**Pcsk1n (ProSAAS) in Mus musculus**

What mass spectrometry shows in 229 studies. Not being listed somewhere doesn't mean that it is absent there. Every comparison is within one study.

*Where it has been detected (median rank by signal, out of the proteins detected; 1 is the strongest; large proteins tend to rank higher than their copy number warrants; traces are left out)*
• cerebrospinal fluid  no. 28 of 1100 (7 studies, 18 to 44)
• hypothalamus  no. 78 of 3600 (10 studies, middle half 70 to 120)
• pancreatic islets  no. 150 of 4100 (8 studies, middle half 40 to 340)
• medial forebrain bundle  no. 140 of 1500 (1 study)
• circle of Willis  no. 250 of 4000 (1 study)
• ventral mesencephalon  no. 160 of 1500 (1 study)
• dentate gyrus  no. 300 of 3800 (2 studies, 240 to 360)
• frontal cortex  no. 420 of 4200 (3 studies, 410 to 1300)
• suprachiasmatic nucleus  no. 250 of 1500 (1 study)
• olfactory bulb  no. 400 of 3600 (3 studies, 320 to 1100)
• spinal cord  no. 410 of 3300 (6 studies, 120 to 3900)
• nucleus accumbens  no. 330 of 1700 (4 studies, 170 to 520)
• somatosensory cortex  no. 130 of 250 (1 study)
• brain  no. 600 of 4400 (39 studies, middle half 390 to 930)
• cultured hippocampal neurons  no. 600 of 4400 (1 study)
• hippocampal neurons  no. 810 of 8000 (1 study)
• hippocampus  no. 610 of 4100 (44 studies, middle half 430 to 1100)
• brain interstitial fluid  no. 220 of 510 (1 study)
• ventral tegmental area  no. 550 of 3200 (1 study)
• cerebellum  no. 620 of 3600 (11 studies, middle half 490 to 1000)
• blood plasma  no. 540 of 2400 (1 study)
• amniotic fluid  no. 270 of 530 (1 study)
• hippocampal CA pyramidal cell layer  no. 740 of 3800 (1 study)
• dentate gyrus granule cell layer  no. 740 of 3700 (1 study)
• thalamus  no. 980 of 5200 (2 studies, 360 to 1600)
• striatum  no. 980 of 5100 (9 studies, middle half 330 to 2100)
• Purkinje cells  no. 710 of 2600 (1 study)
• caudate putamen  no. 530 of 1500 (1 study)
• MIN6 cells  no. 1100 of 5600 (2 studies, 640 to 1500)
• cerebral cortex  no. 1000 of 4800 (14 studies, middle half 650 to 2100)
• midbrain  no. 1100 of 5100 (1 study)
• cortex  no. 870 of 3400 (4 studies, 760 to 1100)
• motor cortex  no. 710 of 2100 (1 study)
• large intestine  no. 1400 of 7300 (1 study)
• forebrain  no. 1200 of 4700 (2 studies, 360 to 2100)
• distal colon  no. 1500 of 6000 (1 study)
• intestine  no. 1700 of 7600 (3 studies, 1600 to 2400)
• corpus callosum  no. 1400 of 5100 (2 studies, 730 to 2100)
• prefrontal cortex  no. 1600 of 6200 (3 studies, 1300 to 2900)
• proximal colon  no. 1600 of 5900 (1 study)
• mixed forebrain culture  no. 1200 of 3300 (1 study)
• dorsal root ganglion  no. 2000 of 7900 (3 studies, 1800 to 2200)
• colon  no. 1800 of 6100 (6 studies, 820 to 2400)
• cortico-hippocampal neurons  no. 1500 of 3800 (1 study)
• ileum  no. 2000 of 6100 (1 study)
• pancreas  no. 1700 of 3700 (2 studies, 46 to 3300)
• cortical neurons  no. 2100 of 5400 (6 studies, 930 to 4300)
• sciatic nerve  no. 2600 of 6400 (5 studies, 770 to 2900)
• Neuro-2a cells  no. 2400 of 5500 (2 studies, 1100 to 3700)
• stomach  no. 2900 of 7700 (3 studies, 2000 to 3200)
• retina  no. 2300 of 4500 (2 studies, 1600 to 3000)
• cecum  no. 2400 of 4200 (1 study)
• intestinal crypts  no. 2500 of 4100 (1 study)
• microglia  no. 3200 of 6300 (3 studies, 2600 to 4300)
• astrocytes  no. 3100 of 6200 (1 study)
• right atrium  no. 3000 of 5500 (1 study)
• small intestine  no. 3400 of 6000 (2 studies, 2600 to 4300)
• brown adipose tissue  no. 3500 of 6000 (2 studies, 3000 to 4000)
• heart  no. 3200 of 4800 (5 studies, 1900 to 3600)
• pancreatic epithelial cells  no. 3400 of 5400 (1 study)
• right ventricle  no. 3500 of 5100 (1 study)
• glomerulus  no. 4300 of 7200 (2 studies, 4000 to 4600)
• subcutaneous white adipose tissue  no. 4000 of 6100 (1 study)
• brain endothelial cells  no. 4500 of 7200 (1 study)
• intestinal epithelial cells  no. 4900 of 7300 (1 study)

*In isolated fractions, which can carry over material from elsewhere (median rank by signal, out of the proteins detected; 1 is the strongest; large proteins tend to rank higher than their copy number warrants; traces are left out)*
• brain, peptide fraction (molecular weight cut-off filtrate)  no. 5 of 630 (1 study)
• pancreatic islets, culture medium  no. 15 of 110 (1 study)
• inferior colliculus, synaptosome-enriched P2 fraction  no. 260 of 4700 (1 study)
• pancreas, peptide fraction (molecular weight cut-off filtrate)  no. 130 of 510 (1 study)
• astrocytes, culture medium  no. 350 of 3400 (1 study)
• MIN6 cells, culture medium  no. 230 of 1100 (1 study)
• brain, mitochondria  no. 450 of 2700 (2 studies, 400 to 510)
• cortical neurons, membranes  no. 440 of 1900 (1 study)
• hippocampus, synaptosomes  no. 610 of 3100 (5 studies, 270 to 2100)
• cerebral cortex, synaptoneurosomes  no. 560 of 2300 (1 study)
• cortical neuron neurites, neurites  no. 1000 of 4500 (1 study)
• spinal cord, insoluble fraction  no. 960 of 3800 (1 study)
• brain, extracellular vesicles  no. 1100 of 3700 (1 study)
• cortical neuron soma, soma  no. 1400 of 5800 (1 study)

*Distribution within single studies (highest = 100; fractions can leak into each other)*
• right atrium 100, right ventricle 49, left atrium 44, left ventricle 27
• brain 100, liver 9, kidney 7
• brain 100, large intestine 24, small intestine 9, stomach 9, down to gonadal adipose tissue 3
• dorsal spinal cord 100, dorsal root ganglion 28, sciatic nerve 14
• tectum 100, striatum 73, septum 59, hippocampus 35, down to cerebellum 20

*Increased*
• brain of C57BL/6J mice | 4 weeks vs 1 week of age | 1.8-fold (n=9)
• colon of adult C57BL/6 mice | DSS-induced colitis vs healthy control | 1.5-fold (n=2)
• corpus callosum of mice | lysolecithin lesion at 7 dpi vs no injection | 1.8-fold (n=4)
• allograft tumors of mouse melanoma cells grown in C57BL/6 mice | Ndufs4 knockout vs non-targeting control | 2.1-fold (n=4)

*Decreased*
• amniotic fluid of mouse fetuses | day 15 vs day 13 | 1.9-fold (n=3)
• cerebrospinal fluid of mice | A30P alpha-synuclein transgenic vs wild type, at 18 months of age | 1.5-fold (n=6)
• cerebrospinal fluid of mice | 18 months vs 3 months of age, A30P transgenic | 1.7-fold (n=6)
• EpCAM+ colonic epithelial cells sorted from distal colon of C57BL/6 mice | wild-type C. rodentium-attached cells (6 dpi) vs uninfected | 2-fold (n=3)
• EpCAM+ colonic epithelial cells sorted from distal colon of C57BL/6 mice | C. rodentium-attached vs non-attached cells, wild-type infection at 6 dpi | 1.8-fold (n=3)
• cultured primary cortical neurons from mouse embryos (DIV7) | glutamate (240 min) vs untreated | 1.6-fold (n=3)
• intestinal epithelial cells isolated from the colon of mice | wild-type Citrobacter rodentium infection vs uninfected | 1.7-fold (n=2)
• mouse MIN6 pancreatic beta-cells | Tmed6 knockdown vs control | 1.6-fold (n=4)
• right ventricle of mice | Pkp2 conditional knockout vs control | 1.3-fold (n=5)
• right ventricle of adult mice | high-fat diet, L-NAME and chronic hypoxia vs standard chow diet | 3.5-fold (n=4)
• right ventricle of adult mice | chronic hypoxia vs standard chow diet (normoxia) | 3.1-fold (n=4)
• sciatic nerve of C57BL/6J mice | 14-week-old vs 4-week-old females | 2.6-fold (n=3)
• spinal cord of mice | spinal cord injury (1 day) vs sham | 14-fold (n=3)

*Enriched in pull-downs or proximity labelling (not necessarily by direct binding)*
• anti-GFP pull-downs from mouse MIN6 cells expressing GFP-liprin-α1 vs anti-GFP pull-downs from mouse MIN6 cells expressing GFP | GFP-liprin-α1 pull-down vs GFP alone, basal glucose | quantified only in Liprin basal (n=3)

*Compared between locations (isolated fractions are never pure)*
• Mus musculus brain | pericentric heterochromatin vs whole nuclei, brain | quantified only in brain nuclei (n=3)
• Mus musculus | brain capillary fraction vs whole brain lysate | 8.7-fold lower (n=4)
• Mus musculus | isolated brain endothelial cells vs full brain tissue | 57-fold lower (n=4)
• Mus musculus synaptic membranes | cerebellum vs hippocampus, males | 1.7-fold lower (n=4)
• Mus musculus | dorsal spinal cord vs dorsal root ganglia | 3.4-fold higher (n=6)
• Mus musculus | kidney vs brain | 15-fold lower (n=2)
• Mus musculus | liver vs brain | 12-fold lower (n=2)
• heart tissue of mice | right atrium vs right ventricle | 1.9-fold higher (n=3)